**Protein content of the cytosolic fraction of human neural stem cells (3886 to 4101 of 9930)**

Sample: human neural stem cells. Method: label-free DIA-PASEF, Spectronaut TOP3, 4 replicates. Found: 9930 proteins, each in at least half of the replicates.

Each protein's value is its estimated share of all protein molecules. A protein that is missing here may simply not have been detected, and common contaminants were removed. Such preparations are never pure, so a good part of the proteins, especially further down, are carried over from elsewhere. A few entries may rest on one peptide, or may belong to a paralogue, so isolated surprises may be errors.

FAM98A (Protein FAM98A) [Q8NCA5]: 41 ppm; TUBG1 (Tubulin gamma-1 chain) [P23258]: 41 ppm, usual location: cytoplasm and cytoskeleton; CYBC1 (Cytochrome b-245 chaperone 1) [Q9BQA9]: 41 ppm, usual location: endoplasmic reticulum; RAD17 (Cell cycle checkpoint protein RAD17) [O75943]: 41 ppm, usual location: nucleus and chromosome; ACOX1 (Peroxisomal acyl-coenzyme A oxidase 1) [Q15067]: 41 ppm, usual location: peroxisome; ANO10 (Anoctamin-10) [Q9NW15]: 41 ppm, usual location: cell membrane; DCAF5 (DDB1- and CUL4-associated factor 5) [Q96JK2]: 41 ppm; TYRO3 (Tyrosine-protein kinase receptor TYRO3) [Q06418]: 41 ppm, usual location: cell membrane; MTX3 (Metaxin-3) [Q5HYI7]: 41 ppm, usual location: mitochondrion.
MAP3K20 (Mitogen-activated protein kinase kinase kinase 20) [Q9NYL2]: 41 ppm, usual location: cytoplasm and nucleus; ITGA7 (Integrin alpha-7) [Q13683]: 41 ppm, usual location: membrane; MOSPD2 (Motile sperm domain-containing protein 2) [Q8NHP6]: 41 ppm, usual location: endoplasmic reticulum; AP3S2 (AP-3 complex subunit sigma-2) [P59780]: 41 ppm, usual location: Golgi and cytoplasmic vesicle membrane; SLC6A8 (Sodium- and chloride-dependent creatine transporter 1) [P48029]: 41 ppm, usual location: cell membrane and apical cell membrane; CA14 (Carbonic anhydrase 14) [Q9ULX7]: 41 ppm, usual location: membrane; RARS2 (Probable arginine--tRNA ligase, mitochondrial) [Q5T160]: 41 ppm, usual location: mitochondrion; RAPGEF1 (Rap guanine nucleotide exchange factor 1) [Q13905]: 41 ppm, usual location: early endosome; NUDT15 (Nucleotide triphosphate diphosphatase NUDT15) [Q9NV35]: 41 ppm.
MIER1 (Mesoderm induction early response protein 1) [Q8N108]: 41 ppm, usual location: nucleus and cytoplasm; WDR37 (WD repeat-containing protein 37) [Q9Y2I8]: 41 ppm, usual location: cytoplasm and nucleus; SURF1 (Surfeit locus protein 1) [Q15526]: 40 ppm, usual location: mitochondrion; PTBP3 (Polypyrimidine tract-binding protein 3) [O95758]: 40 ppm; ARHGEF10 (Rho guanine nucleotide exchange factor 10) [O15013]: 40 ppm; YLPM1 (YLP motif-containing protein 1) [P49750]: 40 ppm, usual location: nucleus; EMC6 (ER membrane protein complex subunit 6) [Q9BV81]: 40 ppm, usual location: endoplasmic reticulum; DHTKD1 (2-oxoadipate dehydrogenase complex component E1) [Q96HY7]: 40 ppm, usual location: mitochondrion; TMEM44 (Transmembrane protein 44) [Q2T9K0]: 40 ppm, usual location: membrane.
SEC61A2 (Protein transport protein Sec61 subunit alpha isoform 2) [Q9H9S3]: 40 ppm, usual location: endoplasmic reticulum; URM1 (Ubiquitin-related modifier 1) [Q9BTM9]: 40 ppm, usual location: cytoplasm; CHAMP1 (Chromosome alignment-maintaining phosphoprotein 1) [Q96JM3]: 40 ppm, usual location: nucleus and chromosome; NEPRO (Nucleolus and neural progenitor protein) [Q6NW34]: 40 ppm, usual location: nucleus and nucleolus; NOVA1 (RNA-binding protein Nova-1) [P51513]: 40 ppm, usual location: nucleus; RSRC2 (Arginine/serine-rich coiled-coil protein 2) [Q7L4I2]: 40 ppm; PTCD1 (Pentatricopeptide repeat-containing protein 1, mitochondrial) [O75127]: 40 ppm, usual location: mitochondrion; GCAT (2-amino-3-ketobutyrate coenzyme A ligase, mitochondrial) [O75600]: 40 ppm, usual location: mitochondrion and nucleus; GNG7 (Guanine nucleotide-binding protein G(I)/G(S)/G(O) subunit gamma-7) [O60262]: 40 ppm, usual location: cell membrane.
DBI (Acyl-CoA-binding protein) [P07108]: 40 ppm, usual location: endoplasmic reticulum and Golgi; COMMD2 (COMM domain-containing protein 2) [Q86X83]: 40 ppm, usual location: cytoplasm; PTPN9 (Tyrosine-protein phosphatase non-receptor type 9) [P43378]: 40 ppm, usual location: cytoplasm; HIKESHI (Protein Hikeshi) [Q53FT3]: 40 ppm, usual location: cytoplasm and cytosol; TOP2B (DNA topoisomerase 2-beta) [Q02880]: 40 ppm, usual location: nucleus and nucleolus; PAM16 (Mitochondrial import inner membrane translocase subunit TIM16) [Q9Y3D7]: 40 ppm, usual location: mitochondrion; FCF1 (rRNA-processing protein FCF1 homolog) [Q9Y324]: 40 ppm, usual location: nucleus and nucleolus; SAP30 (Histone deacetylase complex subunit SAP30) [O75446]: 40 ppm, usual location: nucleus; ME1 (NADP-dependent malic enzyme) [P48163]: 40 ppm, usual location: cytoplasm.
LNPEP (Leucyl-cystinyl aminopeptidase) [Q9UIQ6]: 40 ppm, usual location: cell membrane and secreted; FAT1 (Protocadherin Fat 1) [Q14517]: 40 ppm, usual location: cell membrane and nucleus; RP2 (Protein XRP2) [O75695]: 40 ppm, usual location: cell membrane and cell projection; RHOB (Rho-related GTP-binding protein RhoB) [P62745]: 40 ppm, usual location: late endosome membrane and cell membrane; IQSEC1 (IQ motif and SEC7 domain-containing protein 1) [Q6DN90]: 40 ppm, usual location: cytoplasm and nucleus; NSMCE4A (Non-structural maintenance of chromosomes element 4 homolog A) [Q9NXX6]: 40 ppm, usual location: nucleus and chromosome; SLC25A10 (Mitochondrial dicarboxylate carrier) [Q9UBX3]: 40 ppm, usual location: mitochondrion; RWDD4 (RWD domain-containing protein 4) [Q6NW29]: 40 ppm; CDC16 (Cell division cycle protein 16 homolog) [Q13042]: 40 ppm, usual location: cytoplasm and cytoskeleton.
DNAJC3 (DnaJ homolog subfamily C member 3) [Q13217]: 40 ppm, usual location: endoplasmic reticulum; GPC4 (Glypican-4) [O75487]: 40 ppm, usual location: cell membrane and secreted; PCLAF (PCNA-associated factor) [Q15004]: 40 ppm, usual location: nucleus and cytoplasm; MED15 (Mediator of RNA polymerase II transcription subunit 15) [Q96RN5]: 40 ppm, usual location: cytoplasm and nucleus; HSD17B14 (L-fucose dehydrogenase) [Q9BPX1]: 40 ppm, usual location: cytoplasm; ANAPC2 (Anaphase-promoting complex subunit 2) [Q9UJX6]: 40 ppm; ZNF280B (Zinc finger protein 280B) [Q86YH2]: 40 ppm, usual location: nucleus; GIPC1 (PDZ domain-containing protein GIPC1) [O14908]: 40 ppm, usual location: cytoplasm and membrane; ADGRL3 (Adhesion G protein-coupled receptor L3) [Q9HAR2]: 40 ppm, usual location: cell membrane and postsynaptic cell membrane.
ZNF185 (Zinc finger protein 185) [O15231]: 40 ppm, usual location: cytoplasm and cytoskeleton; ATPAF1 (ATP synthase mitochondrial F1 complex assembly factor 1) [Q5TC12]: 40 ppm, usual location: mitochondrion; POLRMT (DNA-directed RNA polymerase, mitochondrial) [O00411]: 40 ppm, usual location: mitochondrion; D2HGDH (D-2-hydroxyglutarate dehydrogenase, mitochondrial) [Q8N465]: 40 ppm, usual location: mitochondrion; SMG9 (Nonsense-mediated mRNA decay factor SMG9) [Q9H0W8]: 40 ppm; YTHDC2 (3'-5' RNA helicase YTHDC2) [Q9H6S0]: 40 ppm, usual location: cytoplasm and perinuclear region; ACY1 (Aminoacylase-1) [Q03154]: 40 ppm, usual location: cytoplasm; SMAP2 (Stromal membrane-associated protein 2) [Q8WU79]: 40 ppm, usual location: cytoplasm; MAPKAPK2 (MAP kinase-activated protein kinase 2) [P49137]: 40 ppm, usual location: cytoplasm and nucleus.
CCDC22 (Coiled-coil domain-containing protein 22) [O60826]: 40 ppm, usual location: endosome and cytoplasm; OSGEPL1 (tRNA N6-adenosine threonylcarbamoyltransferase, mitochondrial) [Q9H4B0]: 40 ppm, usual location: mitochondrion; FAM169A (Soluble lamin-associated protein of 75 kDa) [Q9Y6X4]: 40 ppm, usual location: nucleus; LHPP (Phospholysine phosphohistidine inorganic pyrophosphate phosphatase) [Q9H008]: 39 ppm, usual location: cytoplasm and nucleus; TFB1M (Dimethyladenosine transferase 1, mitochondrial) [Q8WVM0]: 39 ppm, usual location: mitochondrion; NUDT16L1 (Tudor-interacting repair regulator protein) [Q9BRJ7]: 39 ppm, usual location: nucleus; PGAP1 (GPI inositol-deacylase) [Q75T13]: 39 ppm, usual location: endoplasmic reticulum; PMS2 (Mismatch repair endonuclease PMS2) [P54278]: 39 ppm, usual location: nucleus; GLA (Alpha-galactosidase A) [P06280]: 39 ppm, usual location: lysosome.
TTC33 (Tetratricopeptide repeat protein 33) [Q6PID6]: 39 ppm; WDR74 (WD repeat-containing protein 74) [Q6RFH5]: 39 ppm, usual location: nucleus and nucleolus; SOAT1 (Sterol O-acyltransferase 1) [P35610]: 39 ppm, usual location: endoplasmic reticulum; CYHR1 (Cysteine and histidine-rich protein 1) [Q6ZMK1]: 39 ppm; TMEM128 (Transmembrane protein 128) [Q5BJH2]: 39 ppm, usual location: membrane; DDR1 (Epithelial discoidin domain-containing receptor 1) [Q08345]: 39 ppm, usual location: cell membrane and secreted; CPPED1 (Serine/threonine-protein phosphatase CPPED1) [Q9BRF8]: 39 ppm, usual location: cytoplasm; VRK1 (Serine/threonine-protein kinase VRK1) [Q99986]: 39 ppm, usual location: nucleus and cytoplasm; SERPINB7 (Serpin B7) [O75635]: 39 ppm, usual location: cytoplasm.
EDEM3 (ER degradation-enhancing alpha-mannosidase-like protein 3) [Q9BZQ6]: 39 ppm, usual location: endoplasmic reticulum; NISCH (Nischarin) [Q9Y2I1]: 39 ppm, usual location: cell membrane and cytoplasm; CNOT2 (CCR4-NOT transcription complex subunit 2) [Q9NZN8]: 39 ppm, usual location: cytoplasm and nucleus; ALG9 (Alpha-1,2-mannosyltransferase ALG9) [Q9H6U8]: 39 ppm, usual location: endoplasmic reticulum; OTUD6B (Deubiquitinase OTUD6B) [Q8N6M0]: 39 ppm; NPTN (Neuroplastin) [Q9Y639]: 39 ppm, usual location: cell membrane and postsynaptic density; PPCS (Phosphopantothenate--cysteine ligase) [Q9HAB8]: 39 ppm; STIM1 (Stromal interaction molecule 1) [Q13586]: 39 ppm, usual location: cell membrane and endoplasmic reticulum; STK40 (Serine/threonine-protein kinase 40) [Q8N2I9]: 39 ppm, usual location: nucleus and cytoplasm.
HDAC8 (Histone deacetylase 8) [Q9BY41]: 39 ppm, usual location: nucleus and chromosome; RRP1 (Ribosomal RNA processing protein 1 homolog A) [P56182]: 39 ppm, usual location: nucleus and nucleolus; MYADM (Myeloid-associated differentiation marker) [Q96S97]: 39 ppm, usual location: membrane; EMC3 (ER membrane protein complex subunit 3) [Q9P0I2]: 39 ppm, usual location: endoplasmic reticulum; ZNF813 (Zinc finger protein 813) [Q6ZN06]: 39 ppm, usual location: nucleus; MED18 (Mediator of RNA polymerase II transcription subunit 18) [Q9BUE0]: 39 ppm, usual location: nucleus; EMC4 (ER membrane protein complex subunit 4) [Q5J8M3]: 39 ppm, usual location: endoplasmic reticulum; STON1 (Stonin-1) [Q9Y6Q2]: 39 ppm, usual location: cytoplasm and membrane; PHPT1 (14 kDa phosphohistidine phosphatase) [Q9NRX4]: 39 ppm, usual location: cytoplasm.
CCDC90B (Coiled-coil domain-containing protein 90B, mitochondrial) [Q9GZT6]: 39 ppm, usual location: mitochondrion; SVIL (Supervillin) [O95425]: 39 ppm, usual location: cell membrane and cytoplasm; SPRYD4 (SPRY domain-containing protein 4) [Q8WW59]: 39 ppm; ARL5B (ADP-ribosylation factor-like protein 5B) [Q96KC2]: 39 ppm; CAPG (Macrophage-capping protein) [P40121]: 39 ppm, usual location: nucleus and cytoplasm; DLGAP5 (Disks large-associated protein 5) [Q15398]: 39 ppm, usual location: nucleus and cytoplasm; ARSA (Arylsulfatase A) [P15289]: 39 ppm, usual location: endoplasmic reticulum and lysosome; LIN7C (Protein lin-7 homolog C) [Q9NUP9]: 39 ppm, usual location: cell membrane and basolateral cell membrane; AJUBA (LIM domain-containing protein ajuba) [Q96IF1]: 39 ppm, usual location: cytoplasm and cytoskeleton.
FRAS1 (Extracellular matrix organizing protein FRAS1) [Q86XX4]: 39 ppm, usual location: cell membrane; SCO1 (Protein SCO1 homolog, mitochondrial) [O75880]: 39 ppm, usual location: mitochondrion; SNAP23 (Synaptosomal-associated protein 23) [O00161]: 39 ppm, usual location: cell membrane and synapse; USP13 (Ubiquitin carboxyl-terminal hydrolase 13) [Q92995]: 39 ppm, usual location: cytoplasm; NDUFAF4 (NADH dehydrogenase [ubiquinone] 1 alpha subcomplex assembly factor 4) [Q9P032]: 39 ppm, usual location: mitochondrion and membrane; STK39 (STE20/SPS1-related proline-alanine-rich protein kinase) [Q9UEW8]: 39 ppm, usual location: cytoplasm and nucleus; MIOS (GATOR2 complex protein MIOS) [Q9NXC5]: 39 ppm, usual location: lysosome; ZNF311 (Zinc finger protein 311) [Q5JNZ3]: 39 ppm, usual location: nucleus; ATP6V0C (V-type proton ATPase 16 kDa proteolipid subunit c) [P27449]: 39 ppm, usual location: cytoplasmic vesicle and clathrin-coated vesicle membrane.
MIB1 (E3 ubiquitin-protein ligase MIB1) [Q86YT6]: 39 ppm, usual location: cytoplasm and cytoskeleton; MLF2 (Myeloid leukemia factor 2) [Q15773]: 39 ppm, usual location: cytoplasm and nucleus; DDX3Y (ATP-dependent RNA helicase DDX3Y) [O15523]: 39 ppm, usual location: cytoplasm and nucleus; PIP4K2C (Phosphatidylinositol 5-phosphate 4-kinase type-2 gamma) [Q8TBX8]: 38 ppm, usual location: endoplasmic reticulum and cytoplasm; EPHA4 (Ephrin type-A receptor 4) [P54764]: 38 ppm, usual location: cell membrane and cell projection; RAD1 (Cell cycle checkpoint protein RAD1) [O60671]: 38 ppm, usual location: nucleus; NIFK (MKI67 FHA domain-interacting nucleolar phosphoprotein) [Q9BYG3]: 38 ppm, usual location: nucleus and nucleolus; DNAJC21 (DnaJ homolog subfamily C member 21) [Q5F1R6]: 38 ppm, usual location: cytoplasm and nucleus; RAPH1 (Ras-associated and pleckstrin homology domains-containing protein 1) [Q70E73]: 38 ppm, usual location: cell membrane and cell projection.
ACADSB (Short/branched chain specific acyl-CoA dehydrogenase, mitochondrial) [P45954]: 38 ppm, usual location: mitochondrion; MIPEP (Mitochondrial intermediate peptidase) [Q99797]: 38 ppm, usual location: mitochondrion; NCDN (Neurochondrin) [Q9UBB6]: 38 ppm, usual location: cytoplasm and cytosol; CNOT6 (CCR4-NOT transcription complex subunit 6) [Q9ULM6]: 38 ppm, usual location: cytoplasm and nucleus; DYNC2H1 (Cytoplasmic dynein 2 heavy chain 1) [Q8NCM8]: 38 ppm, usual location: cytoplasm and cytoskeleton; CAMLG (Guided entry of tail-anchored proteins factor CAMLG) [P49069]: 38 ppm, usual location: endoplasmic reticulum; MICAL3 ([F-actin]-monooxygenase MICAL3) [Q7RTP6]: 38 ppm, usual location: cytoplasm and cell cortex; PPP3CB (Serine/threonine-protein phosphatase 2B catalytic subunit beta isoform) [P16298]: 38 ppm, usual location: cytoplasm; CLPTM1 (Putative lipid scramblase CLPTM1) [O96005]: 38 ppm, usual location: membrane.
HINT3 (Adenosine 5'-monophosphoramidase HINT3) [Q9NQE9]: 38 ppm, usual location: cytoplasm and nucleus; ORC4 (Origin recognition complex subunit 4) [O43929]: 38 ppm, usual location: nucleus; MTFR1L (Mitochondrial fission regulator 1-like) [Q9H019]: 38 ppm, usual location: mitochondrion; ACIN1 (Apoptotic chromatin condensation inducer in the nucleus) [Q9UKV3]: 38 ppm, usual location: nucleus and nucleoplasm; MRPL20 (Large ribosomal subunit protein bL20m) [Q9BYC9]: 38 ppm, usual location: mitochondrion; H1-6 (Histone H1t) [P22492]: 38 ppm, usual location: nucleus and chromosome; SETD1A (Histone-lysine N-methyltransferase SETD1A) [O15047]: 38 ppm, usual location: nucleus and chromosome; LAMTOR4 (Ragulator complex protein LAMTOR4) [Q0VGL1]: 38 ppm, usual location: lysosome; TTC27 (Tetratricopeptide repeat protein 27) [Q6P3X3]: 38 ppm.
CHCHD6 (MICOS complex subunit MIC25) [Q9BRQ6]: 38 ppm, usual location: mitochondrion; IGLON5 (IgLON family member 5) [A6NGN9]: 38 ppm, usual location: secreted; MAPKAPK3 (MAP kinase-activated protein kinase 3) [Q16644]: 38 ppm, usual location: nucleus and cytoplasm; KBTBD7 (Kelch repeat and BTB domain-containing protein 7) [Q8WVZ9]: 38 ppm, usual location: cytoplasm and nucleus; COIL (Coilin) [P38432]: 38 ppm, usual location: nucleus and cajal body; CLP1 (Polyribonucleotide 5'-hydroxyl-kinase Clp1) [Q92989]: 38 ppm, usual location: nucleus; NARF (Nuclear prelamin A recognition factor) [Q9UHQ1]: 38 ppm, usual location: nucleus; KIN (DNA/RNA-binding protein KIN17) [O60870]: 38 ppm, usual location: nucleus and cytoplasm; ALG11 (GDP-Man:Man(3)GlcNAc(2)-PP-Dol alpha-1,2-mannosyltransferase) [Q2TAA5]: 38 ppm, usual location: endoplasmic reticulum.
HYPK (Huntingtin-interacting protein K) [Q9NX55]: 38 ppm, usual location: nucleus and cytoplasm; GALNS (N-acetylgalactosamine-6-sulfatase) [P34059]: 38 ppm, usual location: lysosome; FIBP (Acidic fibroblast growth factor intracellular-binding protein) [O43427]: 38 ppm, usual location: nucleus and endomembrane system; WDR91 (WD repeat-containing protein 91) [A4D1P6]: 38 ppm, usual location: early endosome membrane and late endosome membrane; BSCL2 (Seipin) [Q96G97]: 38 ppm, usual location: endoplasmic reticulum and lipid droplet; VPS37B (Vacuolar protein sorting-associated protein 37B) [Q9H9H4]: 38 ppm, usual location: late endosome membrane; GMDS (GDP-mannose 4,6 dehydratase) [O60547]: 38 ppm; DENND4C (DENN domain-containing protein 4C) [Q5VZ89]: 38 ppm, usual location: cytoplasmic vesicle membrane and cell membrane; OS9 (Protein OS-9) [Q13438]: 38 ppm, usual location: endoplasmic reticulum.
MORF4L1 (Mortality factor 4-like protein 1) [Q9UBU8]: 38 ppm, usual location: nucleus; PHC2 (Polyhomeotic-like protein 2) [Q8IXK0]: 38 ppm, usual location: nucleus; COPS7A (COP9 signalosome complex subunit 7a) [Q9UBW8]: 38 ppm, usual location: cytoplasm and nucleus; SLC2A3 (Solute carrier family 2, facilitated glucose transporter member 3) [P11169]: 38 ppm, usual location: cell membrane and perikaryon; ZMAT2 (Zinc finger matrin-type protein 2) [Q96NC0]: 38 ppm, usual location: nucleus; MAP3K7 (Mitogen-activated protein kinase kinase kinase 7) [O43318]: 38 ppm, usual location: cytoplasm and cell membrane; ZFP36L1 (mRNA decay activator protein ZFP36L1) [Q07352]: 38 ppm, usual location: nucleus and cytoplasm; IBA57 (Iron-sulfur cluster assembly factor IBA57, mitochondrial) [Q5T440]: 38 ppm, usual location: mitochondrion; ISOC2 (Isochorismatase domain-containing protein 2) [Q96AB3]: 38 ppm, usual location: cytoplasm and nucleus.
SGTB (Small glutamine-rich tetratricopeptide repeat-containing protein beta) [Q96EQ0]: 38 ppm; VKORC1 (Vitamin K epoxide reductase complex subunit 1) [Q9BQB6]: 38 ppm, usual location: endoplasmic reticulum; STAT2 (Signal transducer and activator of transcription 2) [P52630]: 38 ppm, usual location: cytoplasm and nucleus; CPXM1 (Probable carboxypeptidase X1) [Q96SM3]: 38 ppm, usual location: secreted; RRP7A (Ribosomal RNA-processing protein 7 homolog A) [Q9Y3A4]: 38 ppm, usual location: nucleus and nucleolus; NACA (Nascent polypeptide-associated complex subunit alpha, muscle-specific form) [E9PAV3]: 38 ppm, usual location: cytoplasm and nucleus; PCF11 (Pre-mRNA cleavage complex 2 protein Pcf11) [O94913]: 38 ppm, usual location: nucleus; LYRM2 (LYR motif-containing protein 2) [Q9NU23]: 38 ppm, usual location: mitochondrion; RNF213 (E3 ubiquitin-protein ligase RNF213) [Q63HN8]: 38 ppm, usual location: cytoplasm and cytosol.
NELL2 (Protein kinase C-binding protein NELL2) [Q99435]: 38 ppm, usual location: secreted; PLK1 (Serine/threonine-protein kinase PLK1) [P53350]: 38 ppm, usual location: nucleus and chromosome; EXOC2 (Exocyst complex component 2) [Q96KP1]: 38 ppm, usual location: midbody and midbody ring; DAXX (Death domain-associated protein 6) [Q9UER7]: 37 ppm, usual location: cytoplasm and nucleus; KIAA0930 (Uncharacterized protein KIAA0930) [Q6ICG6]: 37 ppm; CCDC180 (Coiled-coil domain-containing protein 180) [Q9P1Z9]: 37 ppm; GPT2 (Alanine aminotransferase 2) [Q8TD30]: 37 ppm; CHN1 (N-chimaerin) [P15882]: 37 ppm; WRN (Bifunctional 3'-5' exonuclease/ATP-dependent helicase WRN) [Q14191]: 37 ppm, usual location: nucleus and nucleolus.
SLC12A7 (Solute carrier family 12 member 7) [Q9Y666]: 37 ppm, usual location: cell membrane; HAUS1 (HAUS augmin-like complex subunit 1) [Q96CS2]: 37 ppm, usual location: cytoplasm and cytoskeleton; KIAA1671 (Uncharacterized protein KIAA1671) [Q9BY89]: 37 ppm; NAF1 (H/ACA ribonucleoprotein complex non-core subunit NAF1) [Q96HR8]: 37 ppm, usual location: cytoplasm and nucleus; IRF3 (Interferon regulatory factor 3) [Q14653]: 37 ppm, usual location: cytoplasm and nucleus; GOLGA4 (Golgin subfamily A member 4) [Q13439]: 37 ppm, usual location: cytoplasm and Golgi; BLOC1S1 (Biogenesis of lysosome-related organelles complex 1 subunit 1) [P78537]: 37 ppm, usual location: mitochondrion and cytoplasm; FYB1 (FYN-binding protein 1) [O15117]: 37 ppm, usual location: cytoplasm and nucleus; DCUN1D5 (DCN1-like protein 5) [Q9BTE7]: 37 ppm, usual location: nucleus and cytoplasm.
GGCX (Vitamin K-dependent gamma-carboxylase) [P38435]: 37 ppm, usual location: endoplasmic reticulum; FAM118B (Protein FAM118B) [Q9BPY3]: 37 ppm, usual location: nucleus and cajal body; ALCAM (CD166 antigen) [Q13740]: 37 ppm, usual location: cell membrane and cell projection; DAB2IP (Disabled homolog 2-interacting protein) [Q5VWQ8]: 37 ppm, usual location: cytoplasm and cell membrane; EFNA5 (Ephrin-A5) [P52803]: 37 ppm, usual location: cell membrane and membrane; DPH5 (Diphthine methyl ester synthase) [Q9H2P9]: 37 ppm; FLRT3 (Leucine-rich repeat transmembrane protein FLRT3) [Q9NZU0]: 37 ppm, usual location: cell membrane and presynaptic cell membrane; SETDB1 (Histone-lysine N-methyltransferase SETDB1) [Q15047]: 37 ppm, usual location: nucleus and cytoplasm; TSC2 (Tuberin) [P49815]: 37 ppm, usual location: lysosome and cytoplasm.